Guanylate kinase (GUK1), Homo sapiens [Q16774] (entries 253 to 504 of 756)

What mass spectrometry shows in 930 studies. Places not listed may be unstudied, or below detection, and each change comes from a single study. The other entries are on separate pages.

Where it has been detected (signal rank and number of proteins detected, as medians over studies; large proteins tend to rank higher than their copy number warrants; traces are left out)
- blood: no. 1800 of 3400 (1 study)
- LGG275 astrocytoma cells: no. 2200 of 5300 (1 study)
- left ventricle myocardium: no. 1600 of 2700 (1 study)
- nasal mucosa: no. 1900 of 4000 (1 study)
- tear fluid: no. 1700 of 3100 (4 studies, 1400 to 1800)
- Capan-2 cells: no. 2200 of 4900 (1 study)
- lung tumor: no. 2300 of 5700 (4 studies, 1900 to 3300)
- left ventricle: no. 2300 of 5600 (4 studies, 2100 to 2800)
- retinal pigment epithelium: no. 2600 of 7100 (1 study)
- craniopharyngioma: no. 2200 of 5300 (1 study)
- LM3 cells: no. 2200 of 5300 (1 study)
- proximal tubular epithelial cells: no. 2500 of 6400 (1 study)
- CD3+ T cells: no. 1700 of 3100 (1 study)
- frontal cortex: no. 1900 of 3900 (4 studies, 1200 to 2700)
- MDA-MB-468 cells: no. 2600 of 6700 (3 studies, 2000 to 4400)
- THP-1 cells: no. 2300 of 5500 (12 studies, middle half 2000 to 3200)
- CCRF-CEM cells: no. 1900 of 3600 (1 study)
- CaOV3 cells: no. 2200 of 5000 (1 study)
- spleen: no. 1800 of 3200 (1 study)
- NCI-H929 cells: no. 2900 of 8500 (1 study)
- UPMM2 cells: no. 1700 of 3000 (1 study)
- HUVEC-CS cells: no. 2400 of 5900 (1 study)
- N/TERT-1 keratinocytes: no. 2600 of 6900 (1 study)
- monocyte-derived macrophages: no. 2400 of 5700 (6 studies, 2100 to 3500)
- skin-derived mast cells: no. 2000 of 4100 (1 study)
- coronary artery smooth muscle cells: no. 1900 of 3600 (2 studies, 1700 to 2100)
- lung endothelial cells: no. 2900 of 8500 (1 study)
- cardiac microtissues: no. 1700 of 2800 (1 study)
- esophagus: no. 2200 of 4600 (4 studies, 1200 to 2900)
- HEK293 Flp-In cells: no. 2900 of 8400 (1 study)
- HFF-1 cells: no. 2200 of 4700 (4 studies, 1200 to 2600)
- MEL202 R625G-DEG cells: no. 2800 of 7900 (1 study)
- SK-BR-3 cells: no. 2400 of 5700 (2 studies, 2100 to 2700)
- SUM159PT cells: no. 2500 of 6000 (4 studies, 2000 to 2800)
- NCI-H292 cells: no. 2500 of 6000 (1 study)
- RC-K8 cells: no. 2800 of 7800 (1 study)
- OKF6/TERT1 cells: no. 2100 of 4100 (1 study)
- cerebral organoids: no. 2600 of 6800 (5 studies, 1700 to 3100)
- NBL-S cells: no. 2000 of 3900 (1 study)
- 1321N1 cells: no. 3300 of 11000 (1 study)
- UPMM3 cells: no. 1800 of 3200 (1 study)
- NALM-6 cells: no. 2900 of 8100 (1 study)
- occipital artery: no. 2100 of 4200 (1 study)
- NLF cells: no. 1900 of 3600 (1 study)
- brain organoids (Homo sapiens with Oropouche virus): no. 2300 of 5200 (1 study)
- brain endothelial cells: no. 3000 of 8500 (1 study)
- mature monocyte-derived dendritic cells (Homo sapiens with human herpesvirus 1): no. 2000 of 3800 (1 study)
- Huh1 cells: no. 2500 of 5900 (2 studies, 2300 to 2700)
- CD4+ T cells: no. 2900 of 7700 (2 studies, 2300 to 3400)
- liver metastasis: no. 2700 of 7000 (1 study)
- K562 cells: no. 2700 of 7000 (17 studies, middle half 2200 to 3100)
- pancreatic cancer cells: no. 2600 of 6300 (3 studies, 2200 to 3400)
- low-grade serous ovarian carcinoma cell lines: no. 2400 of 5500 (1 study)
- OECM-1 cells: no. 2700 of 6700 (1 study)
- A-498 cells: no. 2400 of 5300 (2 studies, 2000 to 2800)
- myocardium: no. 2500 of 6000 (1 study)
- Caki-1 cells: no. 1900 of 3400 (1 study)
- CFPAC-1 cells: no. 1600 of 2300 (1 study)
- blood platelets: no. 2000 of 3700 (2 studies, 1800 to 2200)
- A375 cells: no. 2500 of 6000 (11 studies, middle half 2300 to 3100)
- HEK293T cells: no. 2500 of 5800 (35 studies, middle half 1800 to 3100)
- HFFF2 cells (Homo sapiens with Human betaherpesvirus 5): no. 2700 of 6800 (1 study)
- U251 cells: no. 2400 of 5400 (3 studies, 2400 to 4200)
- breast: no. 2500 of 5900 (3 studies, 1800 to 2600)
- brain microvascular endothelial cells: no. 2300 of 4900 (5 studies, 2000 to 3300)
- endothelial cells: no. 2200 of 4300 (1 study)
- exocrine pancreas: no. 2500 of 5800 (2 studies, 2400 to 2600)
- HFF-1 cells (Homo sapiens with Human betaherpesvirus 5): no. 2300 of 5100 (1 study)
- Expi293F cells: no. 1900 of 3400 (1 study)
- Huh7 xenograft tumor (Homo sapiens with Mus musculus): no. 2200 of 4400 (1 study)
- A2780 cells: no. 2600 of 6100 (4 studies, 1500 to 3600)
- kidney endothelial cells: no. 3000 of 8500 (1 study)
- RKO cells: no. 2600 of 6100 (6 studies, 2200 to 3600)
- SK-OV-3 cells: no. 2200 of 4400 (4 studies, 530 to 2700)
- P12-ICHIKAWA cells: no. 1900 of 3300 (1 study)
- iPSC-derived neural cells: no. 3000 of 8300 (1 study)
- PeTa cells: no. 2000 of 3700 (1 study)
- conventional CD4+ T cells: no. 1800 of 3000 (1 study)
- ECRF24 cells: no. 1900 of 3300 (1 study)
- iPSC-derived midbrain progenitor cells: no. 2700 of 6700 (1 study)
- Hs 578T cells: no. 2500 of 5500 (1 study)
- NB1 cells: no. 3000 of 8300 (2 studies, 2300 to 3800)
- PNT1A cells: no. 2400 of 5300 (1 study)
- pancreatic cancer cell lines: no. 2000 of 3500 (1 study)
- CD8+ T cells: no. 1700 of 2600 (1 study)
- T47D cells: no. 2400 of 5300 (4 studies, 2100 to 3300)
- U-87 MG cells: no. 2900 of 7400 (3 studies, 1100 to 3700)
- endothelial colony forming cells: no. 3100 of 8300 (1 study)
- LNCaP cells: no. 2100 of 4000 (7 studies, 1300 to 2800)
- pluripotent stem cell-derived neurons: no. 2100 of 4100 (1 study)
- Tig120 fibroblasts: no. 2000 of 3500 (1 study)
- kidney cortex: no. 2700 of 6200 (1 study)
- head and neck squamous cell carcinoma tumor: no. 3300 of 9200 (1 study)
- foreskin fibroblasts: no. 2400 of 5100 (2 studies, 1800 to 3000)
- ovarian clear cell carcinoma cells: no. 2700 of 6100 (1 study)
- BJ-5ta cells: no. 2700 of 6400 (1 study)
- blood neutrophils: no. 2200 of 4100 (5 studies, 1500 to 2800)
- HBEC3-KT cells: no. 2300 of 4600 (1 study)
- osteoblasts: no. 2900 of 7100 (1 study)
- HCC1937 cells: no. 2200 of 4100 (1 study)
- Ramos cells: no. 2800 of 6600 (3 studies, 2400 to 3400)
- A375R cells: no. 2600 of 5600 (1 study)
- MCF-7 cells: no. 2600 of 5600 (22 studies, middle half 2300 to 3000)
- monocyte-derived mature dendritic cells (Homo sapiens with Human alphaherpesvirus 2): no. 2100 of 3900 (1 study)
- bone marrow mesenchymal stem cells: no. 2600 of 5500 (2 studies, 2300 to 2800)
- HPB-ALL cells: no. 2000 of 3200 (1 study)
- Flp-In 293 cells: no. 3000 of 7700 (1 study)
- pancreatic duct-like organoids: no. 2500 of 5200 (2 studies, 2300 to 2700)
- GAMG cells: no. 3000 of 7400 (1 study)
- HPDE cells: no. 1800 of 2500 (1 study)
- SCC61 cells: no. 2000 of 3300 (1 study)
- endometrium: no. 2200 of 4000 (1 study)
- urothelial cells (Homo sapiens with BK polyomavirus): no. 3000 of 7500 (1 study)
- HUVEC: no. 2800 of 6500 (5 studies, 1800 to 3000)
- SK-N-SH cells (Homo sapiens with Japanese encephalitis virus): no. 2000 of 3200 (1 study)
- SUP-T1 cells: no. 2000 of 3100 (1 study)
- anterior lens capsule: no. 2600 of 5500 (1 study)
- iPSC-derived macrophages: no. 2600 of 5300 (3 studies, 2300 to 3600)
- hepatocytes: no. 2500 of 4800 (2 studies, 2100 to 2800)
- ACHN cells: no. 2100 of 3400 (1 study)
- vertebra: no. 2700 of 5700 (1 study)
- HFFF-TERT fibroblasts (Homo sapiens with Human betaherpesvirus 5): no. 3100 of 7800 (1 study)
- MOLT-4 cells: no. 2700 of 5600 (2 studies, 2500 to 2800)
- urothelial cells: no. 3100 of 7500 (1 study)
- urinary bladder: no. 2400 of 4600 (1 study)
- pancreatic islets: no. 2400 of 4700 (3 studies, 2100 to 3000)
- EGI-1 cells: no. 2700 of 5800 (1 study)
- monocytes: no. 2200 of 3900 (1 study)
- A1847 cells: no. 2400 of 4400 (1 study)
- Kasumi-1 cells: no. 2400 of 4500 (3 studies, 2300 to 3300)
- LS174T cells: no. 2800 of 6000 (1 study)
- dorsolateral prefrontal cortex: no. 1900 of 2800 (1 study)
- KM12SM cells: no. 2900 of 6700 (1 study)
- PSN1 cells: no. 3400 of 8900 (1 study)
- 92-1 cells: no. 2000 of 2900 (1 study)
- teratoma: no. 2100 of 3400 (1 study)
- regulatory T cells: no. 2000 of 3100 (1 study)
- T24 cells: no. 3200 of 7700 (2 studies, 2900 to 3500)
- PEER cells: no. 2100 of 3400 (1 study)
- thyroid gland: no. 2300 of 4100 (2 studies, 2100 to 2600)
- HPAF-II cells: no. 1900 of 2700 (3 studies, 890 to 2600)
- iris: no. 1900 of 2800 (1 study)
- SW620 cells: no. 3000 of 6800 (3 studies, 2900 to 4300)
- CD4+ CAR-T cells: no. 2600 of 5100 (1 study)
- epidermis of skin equivalent: no. 2200 of 3700 (1 study)
- NCI-H1975 cells: no. 3300 of 7900 (1 study)
- SK-N-SH cells (Homo sapiens with West Nile virus): no. 2100 of 3200 (1 study)
- MIA PaCa-2 cells: no. 2900 of 6100 (6 studies, 2100 to 3800)
- AML cells: no. 2900 of 6300 (2 studies, 2800 to 3100)
- iPSC-derived cardiomyocytes: no. 3000 of 6400 (4 studies, 2400 to 4700)
- THP-1 cells (Homo sapiens with Mycobacterium marinum): no. 2000 of 3100 (1 study)
- neural progenitor cells: no. 3200 of 7300 (3 studies, 2000 to 4900)
- HPNE cells: no. 2600 of 4900 (1 study)
- DU145 cells: no. 2900 of 6200 (2 studies, 2600 to 3300)
- N/TERT keratinocytes: no. 2600 of 4700 (1 study)
- ABC-1 cells: no. 2200 of 3300 (1 study)
- SK-N-SH cells: no. 2200 of 3300 (1 study)
- DAOY cells: no. 2900 of 5900 (2 studies, 2800 to 3000)
- pelvis: no. 2800 of 5400 (1 study)
- HepG2 cells: no. 3100 of 7000 (16 studies, middle half 2800 to 4000)
- HSB-2 cells: no. 2200 of 3300 (1 study)
- OV81.2 cells: no. 3200 of 7200 (1 study)
- kidney tubules: no. 2600 of 5000 (1 study)
- fibroblasts (Homo sapiens with human cytomegalovirus): no. 3100 of 6600 (1 study)
- stem cell-derived cardiomyocyte aggregates: no. 2400 of 4000 (1 study)
- femoral artery: no. 2300 of 3600 (1 study)
- hepatic stellate cells: no. 3000 of 6400 (1 study)
- stem cell-derived islets: no. 2600 of 4700 (1 study)
- WM239A cells: no. 3200 of 7200 (1 study)
- fibroblasts: no. 2900 of 6000 (4 studies, 2500 to 3800)
- iPSC-derived neuronal cells: no. 3300 of 7600 (1 study)
- PEO1 cells: no. 3000 of 6300 (1 study)
- BeWo b30 cells: no. 2400 of 4000 (1 study)
- JeKo-1 cells: no. 2800 of 5500 (1 study)
- LX-2 cells: no. 3300 of 7300 (2 studies, 3200 to 3400)
- Calu-3 cells (Homo sapiens with Severe acute respiratory syndrome coronavirus 2): no. 3300 of 7400 (3 studies, 3200 to 4000)
- AC16 cells: no. 3100 of 6500 (2 studies, 2900 to 3200)
- bile duct: no. 2600 of 4600 (1 study)
- exocrine pancreas parenchyma: no. 3000 of 5900 (1 study)
- BxPC-3 cells: no. 2200 of 3400 (2 studies, 2200 to 2300)
- macrophages: no. 2400 of 3900 (1 study)
- A549-ACE2 cells: no. 2900 of 5700 (3 studies, 2800 to 3200)
- SET-2 cells: no. 3000 of 5900 (1 study)
- CD8+ CAR-T cells: no. 3100 of 6400 (1 study)
- astrocytes: no. 2700 of 4800 (2 studies, 2100 to 3300)
- OCI-AML3 cells: no. 2800 of 5200 (2 studies, 2200 to 3400)
- pancreas: no. 2900 of 5400 (4 studies, 1800 to 3200)
- colon: no. 2700 of 4600 (4 studies, 2400 to 4400)
- OVCAR-3 cells: no. 3700 of 8700 (2 studies, 3100 to 4300)
- iPSC-derived endothelial cells: no. 3200 of 6700 (1 study)
- left atrium: no. 2900 of 5300 (1 study)
- liver: no. 2800 of 5100 (11 studies, middle half 2500 to 2900)
- interventricular septum: no. 2900 of 5400 (1 study)
- pancreatic neuroendocrine neoplasm: no. 3300 of 7000 (1 study)
- MCF7 and T47D cells: no. 3400 of 7400 (1 study)
- testis: no. 3000 of 5700 (1 study)
- KG-1 cells: no. 3100 of 6000 (1 study)
- CD4+CCR6+ T cells: no. 2800 of 5000 (1 study)
- kidney organoids: no. 2300 of 3500 (1 study)
- enteroids: no. 3200 of 6300 (1 study)
- OV231 cells: no. 3400 of 7200 (1 study)
- MDA-MB-231 cells: no. 3100 of 5900 (19 studies, middle half 2600 to 3700)
- A549-ACE2 cells (Homo sapiens with Severe acute respiratory syndrome-related coronavirus): no. 3000 of 5700 (1 study)
- SK-N-BE(2) cells (Homo sapiens with Human alphaherpesvirus 3): no. 3000 of 5600 (1 study)
- ARPE-19 cells: no. 3300 of 6600 (2 studies, 3200 to 3300)
- hematopoietic stem cells: no. 2400 of 3500 (1 study)
- HAP1 cells: no. 3400 of 7100 (10 studies, middle half 3100 to 3500)
- KBM-7 cells: no. 3500 of 7500 (1 study)
- mesangial cells: no. 3300 of 6800 (1 study)
- colorectal cancer organoids: no. 3200 of 6300 (2 studies, 2400 to 4000)
- SW1990 cells: no. 3400 of 7000 (1 study)
- A549-ACE2 cells (Homo sapiens with Severe acute respiratory syndrome coronavirus 2): no. 3100 of 5700 (3 studies, 2800 to 3100)
- HT-1080 cells: no. 3700 of 8200 (3 studies, 1000 to 4700)
- RPE1 cells: no. 2700 of 4600 (3 studies, 1800 to 3400)
- SKOV3-IP1 cells: no. 3200 of 6300 (1 study)
- astrocytes (Homo sapiens with Human immunodeficiency virus 1 with Severe acute respiratory syndrome coronavirus 2): no. 3000 of 5600 (1 study)
- lymphoblastoid cells: no. 2400 of 3600 (2 studies, 1900 to 3000)
- HL-60 cells: no. 3100 of 5700 (3 studies, 1300 to 3900)
- H4 neuroglioma cells: no. 2400 of 3500 (1 study)
- A549 cells: no. 3600 of 7900 (11 studies, middle half 2900 to 4000)
- THP-1 cells (Homo sapiens with Semliki Forest virus): no. 2900 of 4900 (1 study)
- astrocytes (Homo sapiens with Severe acute respiratory syndrome coronavirus 2): no. 3100 of 5600 (1 study)
- SK-MEL-2 cells: no. 3700 of 8000 (1 study)
- A549 cells (Homo sapiens with Influenza B virus): no. 3000 of 5300 (1 study)
- U2OS cells: no. 3600 of 7500 (8 studies, middle half 3200 to 4200)
- Calu-3 cells: no. 3600 of 7400 (2 studies, 3200 to 4000)
- iPSC-derived microglia: no. 3400 of 6700 (2 studies, 3000 to 3800)
- colon mucosa: no. 2800 of 4600 (2 studies, 2500 to 3100)
- A431 cells: no. 3700 of 7900 (3 studies, 2400 to 3900)
- pancreatic stroma: no. 3000 of 5300 (1 study)
- KM12L4a cells: no. 3200 of 5600 (1 study)
- NT2-D1 cells: no. 2900 of 4800 (1 study)
- HaCaT cells (Homo sapiens with Human alphaherpesvirus 1): no. 3200 of 5800 (1 study)
- OCI-AML2 cells: no. 3100 of 5200 (2 studies, 2200 to 3900)
- Huh7 cells: no. 3700 of 7600 (7 studies, 2500 to 4300)
- osteosarcoma cells: no. 3600 of 7100 (1 study)
- SW480 cells: no. 3800 of 7900 (5 studies, 3100 to 4400)
- colon organoids: no. 2900 of 4800 (2 studies, 1000 to 4800)
- giant cell tumor of bone cells: no. 3600 of 7000 (1 study)
- primary hepatocytes: no. 3100 of 5400 (2 studies, 3000 to 3200)
- colorectal adenoma: no. 3100 of 5200 (2 studies, 2900 to 3300)
- KCNR cells: no. 4000 of 8700 (1 study)
- K029A cells: no. 3500 of 6600 (1 study)
- tonsil: no. 3000 of 5000 (1 study)
- HEL cells: no. 3200 of 5500 (1 study)
- induced pluripotent stem cells: no. 3800 of 7800 (9 studies, middle half 3500 to 4000)
- SIG-M5 cells: no. 3300 of 5800 (1 study)
- sperm: no. 3100 of 5000 (3 studies, 2800 to 3600)
- SU.86.86 cells: no. 3900 of 7900 (1 study)
- granulosa cells: no. 3100 of 5200 (2 studies, 2500 to 3800)
- SD-1 cells: no. 3300 of 5700 (1 study)
- intermediate monocytes: no. 2800 of 4100 (1 study)